**rpn-6.1 (Probable 26S proteasome regulatory subunit rpn-6.1), Caenorhabditis elegans**

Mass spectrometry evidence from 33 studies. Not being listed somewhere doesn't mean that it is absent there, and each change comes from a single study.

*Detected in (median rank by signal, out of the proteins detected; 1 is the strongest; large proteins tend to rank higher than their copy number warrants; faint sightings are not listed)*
- young adult [no. 460 of 4900 (3 studies, 310 to 460)]
- gonad [no. 340 of 2500 (1 study)]
- embryo [no. 340 of 1900 (1 study)]
- whole animal [no. 550 of 4700 (4 studies, 500 to 640)]
- whole organism [no. 590 of 4100 (6 studies, 370 to 980)]
- dauer larva [no. 510 of 3100 (1 study)]
- larva [no. 540 of 3300 (1 study)]
- whole body [no. 690 of 4900 (10 studies, middle half 540 to 800)]
- whole worm [no. 380 of 1400 (1 study)]
- L4 larva [no. 620 of 3800 (2 studies, 590 to 640)]
- germline [no. 280 of 720 (1 study)]
- intestine [no. 640 of 2100 (1 study)]
- gravid adult [no. 870 of 3400 (1 study)]
- adult worm [no. 770 of 2100 (1 study)]

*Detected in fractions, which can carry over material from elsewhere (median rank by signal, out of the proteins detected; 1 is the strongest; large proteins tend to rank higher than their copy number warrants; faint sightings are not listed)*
- whole-animal lysate, insoluble fraction [no. 280 of 2700 (1 study)]
- whole animal, insoluble fraction [no. 540 of 3900 (1 study)]
- L4 larva, mitochondria [no. 690 of 5900 (1 study)]
- whole-animal lysate, soluble fraction [no. 790 of 4000 (1 study)]

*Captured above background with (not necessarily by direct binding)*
- anti-Lys48-linked polyubiquitin IP vs anti-FLAG control IP [immunoprecipitates from wild-type Caenorhabditis elegans at day 5 of adulthood]: 11-fold (n=3)
- mitoUFD pull-down vs mitoGFP control pull-down [GFP-Trap pull-downs from mitochondrial fractions of Caenorhabditis elegans day 1 adults]: quantified only in mitoUFD bait (n=4)

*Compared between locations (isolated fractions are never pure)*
- gonad vs intestine, single-worm tissue [Caenorhabditis elegans]: 1.9-fold higher (n=6)
- gonad vs intestine [Caenorhabditis elegans]: 1.7-fold higher (n=3)